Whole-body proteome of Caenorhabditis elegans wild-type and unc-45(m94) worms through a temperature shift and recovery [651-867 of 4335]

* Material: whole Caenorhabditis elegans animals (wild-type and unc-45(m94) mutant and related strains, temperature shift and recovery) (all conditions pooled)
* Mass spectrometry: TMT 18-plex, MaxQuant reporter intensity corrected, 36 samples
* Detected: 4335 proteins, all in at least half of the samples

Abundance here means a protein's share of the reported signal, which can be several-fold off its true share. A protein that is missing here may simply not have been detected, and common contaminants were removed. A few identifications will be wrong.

* Serine/threonine-protein phosphatase PP1-beta (gsp-2): 0.041%
* Salivary glue protein Sgs-3-like (CELE_D1086.10): 0.041%
* tRNA (cytosine(34)-C(5))-methyltransferase (nsun-2): 0.041%
* Cytochrome oxidase c subunit VIb (cox-6b): 0.041%
* Cysteine synthase 1 (cysl-1): 0.041%
* Small ribosomal subunit protein eS28 (rps-28): 0.041%
* MYOsin heavy chain structural genes (myo-5): 0.041%
* UDP-glucose 6-dehydrogenase (sqv-4): 0.041%
* Mitochondrial import inner membrane translocase subunit Tim8 (ddp-1): 0.041%
* Large ribosomal subunit protein eL31 (rpl-31): 0.041%
* NADH:flavin oxidoreductase/NADH oxidase N-terminal domain-containing protein (CELE_F17A9.4): 0.041%
* Cysteine and histidine-rich domain-containing protein 1 (chp-1): 0.04%
* Skp1-related protein (skr-1): 0.04%
* cGMP-dependent protein kinase egl-4 (egl-4): 0.04%
* Ribosome biogenesis protein BOP1 homolog (Y48B6A.1): 0.04%
* Proteasomal ubiquitin receptor ADRM1 homolog (rpn-13): 0.04%
* Eukaryotic translation initiation factor 3 subunit G (eif-3.G): 0.04%
* Calponin homology domain-containing protein (chdp-1): 0.04%
* Catalase-2 (ctl-1): 0.04%
* Ribosomal L1 domain-containing protein (CELE_F53F4.11): 0.04%
* Anamorsin homolog (T20B12.7): 0.04%
* MATH domain-containing protein (pqn-87): 0.04%
* Peptidyl-prolyl cis-trans isomerase (fkb-1): 0.04%
* Prefoldin subunit 2 (pfd-2): 0.039%
* DnaJ homolog subfamily C member 2 (dnj-11): 0.039%
* Glutathione S-transferase omega (C02D5.4): 0.039%
* Peptidase S9 prolyl oligopeptidase catalytic domain-containing protein (dpf-4): 0.039%
* Probable methylcrotonoyl-CoA carboxylase beta chain, mitochondrial (mccc-2): 0.039%
* Prion-like (glutamine/asparagine-rich) domain bearing protein pqn-59 (pqn-59): 0.039%
* U5 small nuclear ribonucleoprotein 200 kDa helicase (snrp-200): 0.039%
* Large ribosomal subunit protein uL5A (rpl-11.1): 0.039%
* Probable enoyl-CoA hydratase, mitochondrial (ech-7): 0.039%
* D-lactate dehydrogenase (cytochrome) (CELE_F32D8.12): 0.039%
* E3 ubiquitin-protein ligase hecd-1 (hecd-1): 0.039%
* Ig-like domain-containing protein (him-4): 0.039%
* Electron transfer flavoprotein-ubiquinone oxidoreductase, mitochondrial (let-721): 0.039%
* Peptidase A1 domain-containing protein (asp-13): 0.039%
* Glutamate-rich WD repeat-containing protein 1 (grwd-1): 0.039%
* Probable elongation factor 1-beta/1-delta 1 (eef-1B.1): 0.038%
* protein-disulfide reductase (CELE_R05H5.3): 0.038%
* Probable isocitrate dehydrogenase [NAD] subunit beta, mitochondrial (idhb-1): 0.038%
* Probable NADH dehydrogenase [ubiquinone] iron-sulfur protein 6, mitochondrial (nduf-6): 0.038%
* Methyltransferase domain-containing protein (rips-1): 0.038%
* Copper transport protein ATOX1 (cuc-1): 0.038%
* Protein transport protein Sec24C (sec-24.1): 0.038%
* Moesin/ezrin/radixin homolog 1 (frm-1): 0.038%
* Mitochondrial import inner membrane translocase subunit tim-13 (tin-13): 0.038%
* Glutathione reductase, mitochondrial (gsr-1): 0.038%
* Probable protein phosphatase 2C T23F11.1 (ppm-2): 0.037%
* AP complex subunit beta (apb-1): 0.037%
* Probable Hsp90 co-chaperone cdc37 (cdc-37): 0.037%
* RRM domain-containing protein (rbm-3.1): 0.037%
* Ubiquitin carboxyl-terminal hydrolase (usp-5): 0.037%
* Cytochrome c 2.1 (cyc-2.1): 0.037%
* Glutathione S-transferase P 10 (gst-10): 0.037%
* rRNA biogenesis protein RRP5 (let-716): 0.037%
* Phosphoethanolamine N-methyltransferase 1 (pmt-1): 0.037%
* Large ribosomal subunit protein eL43 (rpl-37A): 0.037%
* Aminopeptidase-like protein AC3.5 (AC3.5): 0.037%
* GrpE protein homolog, mitochondrial (C34C12.8): 0.037%
* RuvB-like 1 (ruvb-1): 0.037%
* DeHydrogenases, Short chain (CELE_F20G2.2): 0.037%
* Enoyl-[acyl-carrier-protein] reductase, mitochondrial (W09H1.5): 0.037%
* Actin-interacting protein 1 (unc-78): 0.037%
* Coronin-7 (pod-1): 0.037%
* Fatty acid-binding protein homolog 9 (lbp-9): 0.037%
* Casein kinase II subunit alpha (kin-3): 0.036%
* Elongation factor Ts, mitochondrial (tsfm-1): 0.036%
* Ribonucleoside-diphosphate reductase large subunit (rnr-1): 0.036%
* Leucine-rich PPR motif-containing protein, mitochondrial (mma-1): 0.036%
* Eukaryotic translation initiation factor 5 (C37C3.2): 0.036%
* Probable V-type proton ATPase subunit F (vha-9): 0.036%
* GMP reductase (gmpr-1): 0.036%
* 2-hydroxyacyl-CoA lyase (hacl-1): 0.036%
* Uncharacterized oxidoreductase F53C11.3 (decr-1.1): 0.036%
* Dolichyl-diphosphooligosaccharide--protein glycosyltransferase subunit 1 (ribo-1): 0.036%
* Cytochrome b-c1 complex subunit 7 (CELE_T02H6.11): 0.036%
* DeHydrogenases, Short chain (CELE_Y47G6A.22): 0.036%
* Small ribosomal subunit protein mS31 (mrps-31): 0.035%
* formate--tetrahydrofolate ligase (CELE_K07E3.4): 0.035%
* NADH dehydrogenase [ubiquinone] flavoprotein 3, mitochondrial (nduv-3): 0.035%
* Casein kinase I isoform alpha (kin-19): 0.035%
* K Homology domain-containing protein (imph-1): 0.035%
* Charged multivesicular body protein 1b (did-2): 0.035%
* Uncharacterized protein F15G9.1 (F15G9.1): 0.035%
* Eukaryotic translation initiation factor 4E-3 (ife-3): 0.035%
* Uridine 5'-monophosphate synthase (umps-1): 0.035%
* Inositol-3-phosphate synthase (inos-1): 0.035%
* Translocon-associated protein subunit delta (trap-4): 0.035%
* Proteasome subunit beta type (pbs-1): 0.035%
* Succinate dehydrogenase [ubiquinone] flavoprotein subunit, mitochondrial (sdha-2): 0.035%
* Putative NipSnap protein K02D10.1 (K02D10.1): 0.035%
* Uterine Lumin Expressed/locailized (ule-2): 0.035%
* DNA polymerase V (CELE_K04C2.2): 0.035%
* Profilin-3 (pfn-3): 0.035%
* Peptidase M3A/M3B catalytic domain-containing protein (eelo-2): 0.035%
* Clathrin light chain (clic-1): 0.035%
* DUF19 domain-containing protein (CELE_D1086.11): 0.034%
* Lipid droplet localized protein (ldp-1): 0.034%
* Uncharacterized protein (C46G7.2): 0.034%
* Beta-ureidopropionase (upb-1): 0.034%
* Probable UDP-N-acetylglucosamine pyrophosphorylase (C36A4.4): 0.034%
* Probable small nuclear ribonucleoprotein G (snr-7): 0.034%
* NADH dehydrogenase [ubiquinone] 1 alpha subcomplex subunit 6 (nuo-3): 0.034%
* Uncharacterized protein (C18B2.3): 0.034%
* Protein unc-112 (unc-112): 0.034%
* DUF4440 domain-containing protein (CELE_T02D1.8): 0.034%
* Peptidase A1 domain-containing protein (asp-2): 0.034%
* Acyl-CoA-binding protein homolog 3 (acbp-3): 0.034%
* Probable phosphomannomutase (F52B11.2): 0.034%
* 26S proteasome non-ATPase regulatory subunit 14 (rpn-11): 0.034%
* DnaJ homolog subfamily B member 13 (dnj-13): 0.034%
* Adenylosuccinate lyase (adsl-1): 0.034%
* RRM domain-containing protein (rbm-3.2): 0.034%
* Probable prefoldin subunit 4 (pfd-4): 0.034%
* Uncharacterized protein F08B12.4 (F08B12.4): 0.034%
* phenylalanine--tRNA ligase (fars-1): 0.034%
* SHSP domain-containing protein (hsp-25): 0.034%
* Probable prefoldin subunit 6 (pfd-6): 0.033%
* Ubiquitin-ribosomal protein eL40 fusion protein (ubq-2/ubq-1): 0.033%
* SPARC (ost-1): 0.033%
* Serine/threonine-protein phosphatase 2A catalytic subunit (let-92): 0.033%
* Acidic leucine-rich nuclear phosphoprotein 32-related protein 2 (T19H12.2): 0.033%
* Ubiquitin-conjugating enzyme E2 variant 1 (uev-1): 0.033%
* Hypoxanthine phosphoribosyltransferase (hprt-1): 0.033%
* Histidine kinase/HSP90-like ATPase domain-containing protein (hsp-75): 0.033%
* Signal recognition particle 54 kDa protein (CELE_F21D5.7): 0.033%
* Histone H1.5 (hil-5): 0.033%
* Small ribosomal subunit protein uS14 (rps-29): 0.033%
* Calponin-homology (CH) domain-containing protein (cpn-4): 0.033%
* Conserved regulator of innate immunity protein 3 (cri-3): 0.033%
* Cathepsin B-like cysteine proteinase 6 (cpr-6): 0.033%
* Protein mago nashi homolog (mag-1): 0.033%
* Probable NADH dehydrogenase [ubiquinone] 1 alpha subcomplex subunit 5 (ndua-5): 0.033%
* Eukaryotic translation initiation factor 2 subunit 2 (eif-2beta): 0.033%
* V-type proton ATPase subunit (vha-16): 0.033%
* MICOS complex subunit MIC19 (chch-3): 0.033%
* Actin-3 (act-3/act-1): 0.033%
* Probable splicing factor, arginine/serine-rich 3 (rsp-3): 0.033%
* UMP-CMP kinase 1 (C29F7.3): 0.033%
* Uncharacterized protein F44E2.8 (F44E2.8): 0.033%
* Probable glutathione S-transferase 7 (gst-7): 0.032%
* Small ribosomal subunit protein eS26 (rps-26): 0.032%
* Vesicle-fusing ATPase (nsf-1): 0.032%
* Pre-mRNA-splicing factor 8 homolog (prp-8): 0.032%
* Orotate phosphoribosyltransferase (R12E2.11): 0.032%
* Ubiquitin carboxyl-terminal hydrolase 14 (usp-14): 0.032%
* Calpain clp-1 (clp-1): 0.032%
* SAP domain-containing protein (CELE_Y53G8AR.6): 0.032%
* Probable coatomer subunit delta (copd-1): 0.032%
* Glycogen [starch] synthase (gsy-1): 0.032%
* NADH dehydrogenase [ubiquinone] 1 beta subcomplex subunit 9 (C16A3.5): 0.032%
* Fatty Acid CoA Synthetase family (acs-11): 0.032%
* Tr-type G domain-containing protein (eftu-2): 0.032%
* Putative phospholipase B-like 3 (Y54F10AM.8): 0.032%
* Heat shock protein Hsp-16.48/Hsp-16.49 (hsp-16.48): 0.032%
* N-alpha-acetyltransferase 16, NatA auxiliary subunit (hpo-29): 0.032%
* Cystatin cpi-2 (cpi-2): 0.032%
* Large ribosomal subunit protein eL38 (rpl-38): 0.031%
* Kinesin heavy chain (unc-116): 0.031%
* DNA-directed RNA polymerase (rpoa-1): 0.031%
* 26S rRNA (cytosine-C(5))-methyltransferase nsun-1 (nsun-1): 0.031%
* Kinesin light chain (klc-2): 0.031%
* Iron-binding zinc finger CDGSH type domain-containing protein (cisd-3.2): 0.031%
* RuvB-like 2 (ruvb-2): 0.031%
* Aspartic protease 4 (asp-4): 0.031%
* Developmentally-regulated GTP-binding protein 1 (CELE_T28D6.6): 0.031%
* Probable glutathione S-transferase 5 (gst-5): 0.031%
* glutamine--fructose-6-phosphate transaminase (isomerizing) (gfat-1): 0.031%
* NADH dehydrogenase [ubiquinone] 1 alpha subcomplex subunit 7 (ndua-7): 0.031%
* Protein F37C4.5 (CELE_ZK1055.7): 0.031%
* Probable N-acetylgalactosaminyltransferase 8 (gly-8): 0.031%
* Choline/carnitine acyltransferase domain-containing protein (B0395.3): 0.031%
* GILT-like protein F37H8.5 (F37H8.5): 0.031%
* Ribosome biogenesis protein NOP53 (Y39B6A.33): 0.031%
* Pescadillo homolog (lpd-7): 0.031%
* Thioredoxin domain-containing protein (txdc-12.2): 0.03%
* NAD(P)-binding protein (dhs-12): 0.03%
* 63 kDa sperm flagellar membrane protein (CELE_ZC247.1): 0.03%
* VWFA domain-containing protein (vwa-8): 0.03%
* NADPH--cytochrome P450 reductase (emb-8): 0.03%
* Ubiquitin carboxyl-terminal hydrolase 7 (math-33): 0.03%
* Transthyretin-like family protein (ttr-48): 0.03%
* Hypoxia up-regulated protein 1 (CELE_T24H7.2): 0.03%
* Actin (arp-1): 0.03%
* Up-regulated in Daf-2 domain-containing protein (pud-1.2): 0.03%
* SRP54-type proteins GTP-binding domain-containing protein (CELE_F38A1.8): 0.03%
* acylaminoacyl-peptidase (dpf-5): 0.03%
* Glutathione-independent glyoxalase DJR-1.1 (djr-1.1): 0.03%
* Piwi-like protein (ppw-2): 0.03%
* Mitochondrial cytochrome c oxidase subunit VIc/VIIs domain-containing protein (cox-6c): 0.03%
* Putative aminopeptidase W07G4.4 (lap-2): 0.03%
* Nematode Specific Peptide family (nsph-4.2): 0.029%
* Large subunit GTPase 1 homolog (C53H9.2): 0.029%
* glutathione transferase (gst-20): 0.029%
* Protein tfg-1 (tfg-1): 0.029%
* Xaa-Pro aminopeptidase app-1 (app-1): 0.029%
* ATPase family AAA domain-containing protein 3 (atad-3): 0.029%
* Probable methionine synthase (metr-1): 0.029%
* 2-oxoacid dehydrogenase acyltransferase catalytic domain-containing protein (dlat-2): 0.029%
* Glucosidase II subunit alpha (aagr-3): 0.029%
* Probable mannose-6-phosphate isomerase (ZK632.4): 0.029%
* K Homology domain-containing protein (nova-1): 0.029%
* ATPase asna-1 (asna-1): 0.029%
* Ribosome biogenesis protein WDR12 homolog (wdr-12): 0.029%
* Uncharacterized protein ZK1073.1 (ZK1073.1): 0.029%
* Basement membrane proteoglycan (unc-52): 0.029%
* Guanyl-specific ribonuclease pgl-1 (pgl-1): 0.029%
* Enoyl-CoA hydratase, mitochondrial (ech-5): 0.029%
* Histone 24 (his-24): 0.029%
* AD domain-containing protein (CELE_M142.5): 0.029%
* Glutaredoxin-related protein 5, mitochondrial (glrx-5): 0.029%
* Ubiquitin carboxyl-terminal hydrolase ubh-4 (ubh-4): 0.028%
* Importin subunit alpha-3 (ima-3): 0.028%
* Malate dehydrogenase (CELE_VF13D12L.3): 0.028%
* Titin homolog (ttn-1): 0.028%
* Acetoacetyl-CoA synthetase (sur-5): 0.028%